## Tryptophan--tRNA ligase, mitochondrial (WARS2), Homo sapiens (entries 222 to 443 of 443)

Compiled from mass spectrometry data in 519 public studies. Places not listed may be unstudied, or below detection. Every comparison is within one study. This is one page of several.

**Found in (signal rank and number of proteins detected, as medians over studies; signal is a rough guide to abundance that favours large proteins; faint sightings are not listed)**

transplanted colon organoids | #3800 of 6700 (1 study)
melanoma | #4000 of 7400 (2 studies, 2900 to 5100)
U1 cells (Homo sapiens with Human immunodeficiency virus 1) | #3700 of 6400 (1 study)
KURAMOCHI cells | #3300 of 5100 (1 study)
CD8+ CAR-T cells | #3700 of 6400 (1 study)
fibroblasts (Homo sapiens with Human betaherpesvirus 5) | #3900 of 6900 (1 study)
UT-7 cells | #3600 of 5900 (1 study)
HPAC cells | #3700 of 6100 (1 study)
pancreatic neuroendocrine neoplasm | #3900 of 7000 (1 study)
SNU-423 cells | #3800 of 6600 (1 study)
22Rv1 cells | #3900 of 6700 (3 studies, 3100 to 3900)
SW1463 cells | #4400 of 8600 (1 study)
luminal progenitor cells | #3600 of 5800 (1 study)
cervical squamous cell carcinoma cells | #3800 of 6300 (1 study)
SUM159PT cells | #3500 of 5600 (4 studies, 2600 to 4300)
ovarian tumor | #4100 of 7300 (3 studies, 2900 to 4400)
SNU-C5 cells (Homo sapiens with Escherichia coli) | #4500 of 9100 (1 study)
CD4+ T cells | #4200 of 7700 (2 studies, 3300 to 5100)
iPSC-derived cardiomyocytes | #3800 of 6400 (4 studies, 2600 to 4600)
TEX cells | #3900 of 6800 (1 study)
bone marrow mesenchymal stem cells | #3500 of 5500 (2 studies, 2700 to 4400)
KG-1 cells | #3700 of 6000 (1 study)
A549-ACE2 cells (Homo sapiens with Severe acute respiratory syndrome coronavirus 2) | #3600 of 5700 (2 studies, 2900 to 4400)
exocrine pancreas | #3600 of 5800 (2 studies, 3100 to 4200)
GAMG cells | #4000 of 7000 (2 studies, 2900 to 5100)
PL-21 cells | #3600 of 5700 (1 study)
NCI-H292 cells | #3700 of 6000 (1 study)
HaCaT cells | #4400 of 8400 (3 studies, 4100 to 4600)
Jurkat cells | #4200 of 7500 (6 studies, 3600 to 5800)
U-937 cells | #3900 of 6400 (3 studies, 3800 to 4700)
CD4+CCR6- T cells | #3400 of 5000 (1 study)
neural stem cells | #4400 of 8400 (2 studies, 4400 to 4500)
Kasumi-1 cells | #3700 of 5900 (1 study)
iPSC-derived macrophages | #4600 of 9100 (1 study)
Caco-2 cells | #3500 of 5200 (3 studies, 2900 to 3700)
bladder cancer cell lines | #3400 of 4900 (1 study)
Ewing sarcoma xenograft tumors (Homo sapiens with Mus musculus) | #3600 of 5600 (1 study)
PC-3 cells | #4200 of 7500 (5 studies, 3900 to 6000)
OCI-AML2 cells | #3800 of 6100 (1 study)
SNU-C5 cells | #4300 of 8000 (1 study)
KBM-7 cells | #4200 of 7500 (1 study)
A673 cells | #3900 of 6300 (1 study)
NIH:OVCAR-3 cells | #3400 of 4900 (1 study)
BT-474 cells | #3800 of 6100 (3 studies, 3200 to 3900)
iPSC-derived neurons | #4400 of 8100 (3 studies, 3600 to 4400)
SW480 cells | #4000 of 6700 (4 studies, 3800 to 4200)
HFFF-TERT fibroblasts (Homo sapiens with Human betaherpesvirus 5) | #4100 of 7000 (2 studies, 3200 to 5000)
HT-29 cells | #4700 of 9100 (3 studies, 3800 to 4900)
cerebral organoids | #4300 of 7700 (2 studies)
foreskin fibroblasts | #4200 of 7200 (1 study)
Huh7 cells (Homo sapiens with SARS coronavirus) | #4000 of 6500 (1 study)
MDA-MB-231-LM2 cells | #3700 of 5600 (1 study)
prostate cancer organoids | #4200 of 7100 (1 study)
colon organoids | #4300 of 7500 (1 study)
lung tumor | #4100 of 6800 (2 studies, 3600 to 4600)
HFFF-TERT fibroblasts | #3700 of 5700 (1 study)
embryonic stem cells | #4500 of 8100 (4 studies, 3300 to 5400)
LS174T cells | #3900 of 6000 (1 study)
A549 cells (Homo sapiens with Influenza A virus) | #4700 of 8800 (2 studies, 4300 to 5000)
embryoid bodies | #4200 of 7200 (1 study)
lung adenocarcinoma cells | #4200 of 7100 (2 studies, 3900 to 4600)
neural progenitor cells | #3800 of 5700 (1 study)
double-positive cells | #3800 of 5800 (1 study)
NCI-H929 cells | #4600 of 8500 (1 study)
iPSC-derived neural cells | #4600 of 8300 (1 study)
Ramos cells | #4100 of 6700 (2 studies, 4000 to 4300)
neurons | #3800 of 5800 (1 study)
hTERT RPE-1 cells | #4500 of 7800 (2 studies, 4200 to 4800)
HEL92.1.7 cells | #3900 of 5800 (1 study)
EOL-1 cells | #3900 of 5900 (1 study)
RCC4 cells | #4100 of 6300 (1 study)
iPSC-derived retinal pigment epithelium | #4500 of 7600 (1 study)
RKO cells | #4300 of 7100 (4 studies, 1400 to 4800)
MRC-5 cells (Homo sapiens with Simian adenovirus Y25 with Severe acute respiratory syndrome coronavirus 2) | #4000 of 5900 (1 study)
Mono-Mac-6 cells | #4000 of 6000 (1 study)
osteoblasts | #4400 of 7100 (1 study)
dermal microvascular endothelial cells | #4200 of 6700 (2 studies, 4000 to 4500)
memory T cells | #3900 of 5500 (1 study)
1BR3-hTERT cells | #4500 of 7400 (1 study)
SK-MEL-147 cells | #4600 of 8000 (1 study)
H441 cells | #4600 of 7600 (3 studies, 1800 to 5300)
Panc-1 cells | #4300 of 6800 (4 studies, 3200 to 5500)
MRC-5 cells | #4000 of 5900 (1 study)
fibroblasts | #4500 of 7200 (2 studies, 4200 to 4700)
SW1990 cells | #4400 of 7000 (1 study)
EBC-1 cells | #4400 of 7100 (1 study)
LM2 cells | #4500 of 7400 (1 study)
induced neurons | #4600 of 7600 (3 studies, 3300 to 5000)
Hep3B2.1-7 cells | #4300 of 6600 (1 study)
pancreatic islets | #4400 of 6900 (1 study)
bone marrow mesenchymal stromal cells | #4100 of 5800 (1 study)
iPSC-derived neuronal cells | #4700 of 7600 (1 study)
lung | #5300 of 9800 (2 studies, 5100 to 5500)
HMC3 cells | #4800 of 8100 (2 studies, 4300 to 5400)
peripheral blood mononuclear cells | #4200 of 5900 (3 studies, 2300 to 4600)
midbrain organoids | #4300 of 6300 (1 study)
AsPC-1 cells | #4400 of 6700 (1 study)
NCI-H2030 cells | #4800 of 7900 (1 study)
cultured breast cell line | #4500 of 6900 (1 study)
HaCaT cells (Homo sapiens with Human alphaherpesvirus 1) | #4400 of 6600 (1 study)
MM.1S cells | #4600 of 7000 (3 studies, 3800 to 5200)
HT-1080 cells | #5000 of 8500 (2 studies, 5000 to 5100)
OCI-Ly1 cells | #4900 of 7900 (1 study)
A549 cells | #4800 of 7700 (12 studies, middle half 4400 to 5400)
kidney endothelial cells | #5000 of 8500 (1 study)
lung endothelial cells | #5100 of 8500 (1 study)
iPSC-derived cardiac cells | #4600 of 6800 (1 study)
MD55A3 cells | #4900 of 7700 (1 study)
aortic endothelial cells | #5200 of 8600 (1 study)
SH-SY5Y cells | #5400 of 9000 (6 studies, 3900 to 6000)
urothelial cells (Homo sapiens with BK polyomavirus) | #4900 of 7500 (1 study)
HUVEC | #5200 of 8500 (3 studies, 2300 to 5500)
renal proximal tubular epithelial cells | #4900 of 7500 (1 study)
cardiac endothelial cells | #5200 of 8400 (1 study)
ARPE-19 cells | #5200 of 8300 (1 study)
renal proximal tubular epithelial cells (Homo sapiens with BK polyomavirus) | #4900 of 7500 (1 study)
brain endothelial cells | #5300 of 8500 (1 study)
Ewing sarcoma cells | #4900 of 7300 (1 study)
microglia | #4900 of 7200 (1 study)
blood outgrowth endothelial cells | #5200 of 8300 (1 study)
hippocampal graft (Homo sapiens with Mus musculus) | #5000 of 7600 (1 study)
cholangiocytes | #5000 of 7500 (1 study)
trophectoderm-like cells | #5400 of 8600 (1 study)
U-87 MG cells | #5200 of 7900 (2 studies, 4500 to 5800)
urothelial cells | #5000 of 7500 (1 study)
NCI-H660 cells | #5700 of 9500 (1 study)
liver endothelial cells | #5400 of 8400 (1 study)
endothelial colony forming cells | #5400 of 8300 (1 study)
HCT116 cells | #5500 of 8300 (5 studies, 2300 to 6300)
OPM-2 cells | #5500 of 8100 (1 study)
head and neck squamous cell carcinoma tumor | #5900 of 9200 (1 study)

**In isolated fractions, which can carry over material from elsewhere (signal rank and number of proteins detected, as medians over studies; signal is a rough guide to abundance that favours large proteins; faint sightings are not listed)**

HEK293T cells, mitochondria | #570 of 2800 (1 study)
HEK293 cells, mitochondria | #850 of 3100 (4 studies, 300 to 1600)
PC-3 cells, membranes | #1200 of 4600 (1 study)
angular gyrus, sarkosyl-insoluble fraction | #1800 of 7500 (1 study)

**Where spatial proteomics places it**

mitochondrion | U2OS cells, NCI-H1975 cells, Flp-In 293 cells, MRC-5 cells, fibroblasts, liver, HEK293 cells, SGBS adipocytes, THP-1 cells, iNeurons, A549 cells

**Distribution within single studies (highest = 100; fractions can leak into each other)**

biliary tract cancer cell lines 100, prostate cancer cell lines 33, thyroid cancer cells 29, esophagus cancer cell lines 28, down to autonomic ganglia cancer cell lines 18
BT-20 cells 100, HCC1419 cells 73, CAL-51 cells 65, SUM149PT cells 61, down to HCC38 cells 33
HCC2157 cells 100, SUM185PE cells 81, HCC1937 cells 61, HCC1599 cells 57, down to MDA-MB-231 cells 53
HL-60 cells 100, THP-1 cells 51, PLB-985 cells 46, UT-7 cells 42, down to MM1 cells 18
ALL-PO cells 100, COG-LL-356h cells 90, MN-60 cells 85, TMD5 cells 83, down to PF-382 cells 41
KYSE-270 cells 100, SU.86.86 cells 23, COR-L24 cells 16, TT cells 2
HEK293T cells 100, CAL-33 cells 62, SK-N-AS cells 42, Jurkat cells 41
adipocytes 100, stromal vascular fraction 38
HepG2 cells 100, HLE cells 68, HLF cells 62, HuH-6 cells 57, down to SNU-182 cells 34
SK-MEL-2 cells 100, A431 cells 76, K562 cells 47, NCI-H1975 cells 45, down to NCI-H2030 cells 19
PANC-1 cells 100, HPAC cells 77, MIA PaCa-2 cells 66, AsPC-1 cells 49, down to Panc 10.05 cells 37
LNCaP cells 100, HepG2 cells 53, MCF7 cells 46, RKO cells 33, down to U2OS cells 7
HepG2 cells 100, HLE cells 68, HLF cells 62, PH5CH-LTm cells 57, down to SNU-182 cells 34
MOLM-16 cells 100, K562 cells 49, NOMO-1 cells 47
fractions of HEK293T cells: whole 100, REEP5-positive ER membrane vesicles 54, microsomes 36
fractions of MDA-MB-231 cells: motile vesicles 100, blebbisomes 53, large extracellular vesicles 12, small extracellular vesicles 4

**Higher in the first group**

6 Gy irradiation (48 h) vs untreated, in PBRM1 knockout cells — human 1BR3-hTERT immortalized fibroblasts — 1.3× (n=2)
osteogenic induction for 14 days vs growth medium (day 0), mock control cells — human ASC/TERT1 adipose-derived mesenchymal stem cells carrying an empty vector — 1.7× (n=3)
osteogenic induction for 14 days vs growth medium (day 0), control shRNA cells — human ASC/TERT1 adipose-derived mesenchymal stem cells carrying a control shRNA vector — 1.8× (n=3)
STM METTL3 inhibitor vs DMSO — cultured human cells — 1.4× (n=4)
60 days of differentiation vs undifferentiated stem cells — human neocortex-derived neuroepithelial stem cell cultures — 2.8× (n=3)
90 days of differentiation vs undifferentiated stem cells — human neocortex-derived neuroepithelial stem cell cultures — 4.2× (n=3)
rosiglitazone vs solvent control — adipocytes differentiated in culture from stromal vascular fraction cells of human subcutaneous adipose tissue — 3.6× (n=7)
gefitinib-resistant HCC827/GR vs parental HCC827 — human HCC827 lung adenocarcinoma cells — 1.7× (n=3)
narciclasine (24 h) vs DMSO — human HMC3 microglial cells — 1.7× (n=3)
Torin2 (24 h) vs DMSO — human HMC3 microglial cells — 1.8× (n=3)
PHD2 and GSTP1 double knockout vs control — human HT29 colorectal cancer cells — 1.9× (n=3)
day 60 vs day 5 of maturation, wild type — human iPSC-derived cardiomyocytes — 2.9× (n=3)
day 60 vs day 5 of maturation, cTnC D65A mutant — human iPSC-derived cardiomyocytes — 4× (n=3)
day 5 vs day 0 of doxycycline-induced NGN3 differentiation — human NGN3-inducible iPSC-derived neurons (NGN3m line) differentiated in culture — 1.7× (n=3)
day 5 vs day 3 of doxycycline-induced NGN3 differentiation — human NGN3-inducible iPSC-derived neurons (NGN3m line) differentiated in culture — 1.6× (n=3)
day 7 of differentiation vs day 0 iPSCs — human Ff-I01 iPSCs differentiated into hepatocyte-like cells in 2D culture — 1.7× (n=3)
day 13 of differentiation vs day 0 iPSCs — human Ff-I01 iPSCs differentiated into hepatocyte-like cells in 2D culture — 1.9× (n=3)
day 17 of differentiation vs day 0 iPSCs — human Ff-I01 iPSCs differentiated into hepatocyte-like cells in 2D culture — 2.9× (n=2)
day 21 of differentiation vs day 0 iPSCs — human Ff-I01 iPSCs differentiated into hepatocyte-like cells in 2D culture — 2× (n=3)
basal-out suspension culture vs Matrigel culture, both in differentiation medium for 6 days — human jejunal enteroids derived from adult stem cells — 2× (n=4)
imatinib-resistant ImR vs parental K562, both drug-free — human K562 chronic myeloid leukemia cells and their imatinib-resistant derivative ImR — 2.3× (n=4)
hepatocellular carcinoma tumor vs adjacent non-tumor tissue — liver tissue from patients with hepatocellular carcinoma — 1.9× (n=124)
LNCaP prostate cancer cells vs benign RWPE-1 cells, both in MEM — human LNCaP prostate cancer cells vs human RWPE-1 benign prostate epithelial cells — 2.3× (n=3)
compound T (48 h) vs DMSO — human LNCaP cells — 1.5× (n=3)
tamoxifen-resistant (TAMR) vs parental, both serum-starved and unstimulated — human MCF7 breast cancer cells — 1.5× (n=3)
palbociclib (7 days) vs DMSO, in serum-containing medium — human MDA-MB-231 breast cancer cells — 1.3× (n=2)
palbociclib (7 days) vs DMSO, serum-free medium for the last 24 h — human MDA-MB-231 breast cancer cells — 1.4× (n=3)
100 nM crenolanib vs DMSO control — human MOLM-14 acute myeloid leukemia cells — 1.3× (n=3)
day 120 vs day 40 in hSYN1::dTomato+ neurons — hSYN1::dTomato-positive cells FACS-sorted from telencephalic organoids grown from human H9 dual reporter stem cells — 1.3× (n=3)
day 59 duct-like organoids vs day 13 pancreatic progenitors — pancreatic cells differentiated in vitro from human embryonic stem cell line HUES8 — 1.5× (n=3)
long-term zinc treatment vs untreated — human PC-3 prostate cancer cells — 2.1× (n=3)
retinoic acid in 10% FBS for 6 days vs undifferentiated — human SH-SY5Y neuroblastoma cells — 3.1× (n=3)
retinoic acid then retinoic acid plus TPA in 10% FBS for 6 days vs undifferentiated — human SH-SY5Y neuroblastoma cells — 2.5× (n=3)
retinoic acid in 3% FBS for 6 days vs undifferentiated — human SH-SY5Y neuroblastoma cells — 3.1× (n=3)
retinoic acid then retinoic acid plus TPA in 3% FBS for 6 days vs undifferentiated — human SH-SY5Y neuroblastoma cells — 2.8× (n=3)
differentiation for 10 days vs undifferentiated, wild type — human SH-SY5Y neuroblastoma cells — 2× (n=3)
SW620 vs SW480 cells — human SW620 colorectal adenocarcinoma cells vs human SW480 colorectal adenocarcinoma cells — 1.5× (n=3)
MVA infection (12 h) vs mock-infected (12 h) — PMA-differentiated human THP-1 macrophages — 1.5× (n=2)
MVA infection with cytosine arabinoside (12 h) vs mock-infected (12 h) — PMA-differentiated human THP-1 macrophages — 1.4× (n=2)
PMA-differentiated M0 macrophages vs undifferentiated THP-1 monocytes — PMA-differentiated human THP-1 macrophages vs human THP-1 cells — 1.9× (n=3)
TBXT-inhibiting DARPin D4 vs control DARPin E3_5, both with non-targeting sgRNA — human UM-Chor1 chordoma cells expressing Cas9 — 1.6× (n=3)
TBXT-inhibiting DARPin D4 vs control DARPin E3_5, both with IGFBP3 knockout — human UM-Chor1 chordoma cells expressing Cas9 — 1.7× (n=3)

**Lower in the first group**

thalidomide-degrader-resistant vs parental — human A1847 ovarian cancer cells — 1.6× (n=4)
EBV infection (4 days) vs uninfected — primary B cells isolated from human peripheral blood and cultured — 1.4× (n=3)
EBV infection (7 days) vs uninfected — primary B cells isolated from human peripheral blood and cultured — 1.6× (n=3)
EBV infection (14 days) vs uninfected — primary B cells isolated from human peripheral blood and cultured — 1.6× (n=3)
EBV infection (28 days) vs uninfected — primary B cells isolated from human peripheral blood and cultured — 1.5× (n=3)
BRG1 knockout after 8 months vs early time point — human HCT116 colorectal cancer cells — 2.4× (n=2)
GTPBP8 knockout vs wild type — mitochondria isolated from human HEK293 cells — 2.4× (n=3)
COX6B1 knockout vs wild type — human HEK293 cells — 1.7× (n=3)
ATP5F1B knockout vs wild type — human HEK293 cells — 1.9× (n=3)
14 days on 2D polystyrene vs day 0 — CD34-positive hematopoietic stem cells from mobilized peripheral blood of healthy donors, expanded in vitro — 1.5× (n=4)
IGF1 supplementation vs none, day 3 of differentiation — primary human myotubes differentiated in culture from skeletal muscle myoblasts in serum-free medium — 1.8× (n=4)
IGF1 supplementation vs none, day 5 of differentiation — primary human myotubes differentiated in culture from skeletal muscle myoblasts in serum-free medium — 2.3× (n=4)
day 10 vs day 1 of differentiation, without IGF1 — primary human myotubes differentiated in culture from skeletal muscle myoblasts in serum-free medium — 3.9× (n=4)
day 10 vs day 1 of differentiation, with IGF1 — primary human myotubes differentiated in culture from skeletal muscle myoblasts in serum-free medium — 4.3× (n=4)
palbociclib alone (enlarged) vs palbociclib plus Torin1 for 6 days — human RPE1 cells arrested in G1 with palbociclib — 1.4× (n=3)

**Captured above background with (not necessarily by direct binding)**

MTS-APEX2 labelling pull-down vs negative control — streptavidin pull-downs of biotin-labelled proteins from human HEK293 cells expressing mitochondrial matrix-targeted APEX2 — quantified only in MTS-APEX2 (n=3)
TOP3A-BirA*-HA BioID vs COX8 presequence-BirA*-HA BioID — streptavidin BioID pull-downs from mitochondria isolated from human Flp-In T-REx 293 cells expressing TOP3A-BirA*-HA vs streptavidin BioID pull-downs from mitochondria isolated from human Flp-In T-REx 293 cells expressing COX8 presequence-BirA*-HA — quantified only in TOP3A BioID (n=3)
AMP-Rlig1 pull-down vs bead control, unstressed cells — pull-downs with recombinant AMP-Rlig1 from lysates of human HEK293 Rlig1-knockout cells vs pull-downs with beads alone from lysates of human HEK293 Rlig1-knockout cells — 12× (n=3)
K57A-Rlig1 pull-down vs bead control, unstressed cells — pull-downs with recombinant K57A-Rlig1 from lysates of human HEK293 Rlig1-knockout cells vs pull-downs with beads alone from lysates of human HEK293 Rlig1-knockout cells — 4.6× (n=3)
anti-SSBP1 antibody vs control IgG — antibody-guided proximity-labeling pull-downs from human HEK293T cells — 7.6× (n=3)

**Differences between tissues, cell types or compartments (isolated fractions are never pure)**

primary adipocytes vs stromal vascular fraction — Homo sapiens — 2.6× higher (n=7)
membrane/organelle fraction vs cytosol, resting cells — Homo sapiens CD4+ T cells — 5.1× higher (n=3)
FOXJ1-positive vs FOXJ1-negative epithelium — laser-microdissected epithelial cells from human fallopian tube lesions and high-grade serous carcinoma — 1.8× higher (n=25)
microsomes vs cell lysate — human HEK293T cells expressing cleavable epitope-tagged REEP5 — 2.8× lower (n=3)
HepG2 cells vs PH5CH hepatocytes — Homo sapiens — 1.8× higher (n=3)
liver sinusoidal endothelial cells vs hepatocytes — Homo sapiens — 4.5× lower (n=3)
MoVes vs small EVs — extracellular vesicles from human MDA-MB-231 breast cancer cells — 26× higher (n=3)

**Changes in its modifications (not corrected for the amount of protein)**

K354 acetylation (Q9UGM6): HDAC3 knockout with catalytically inactive HDAC3 vs wild type — human HAP1 cells — 1.7× lower (n=3)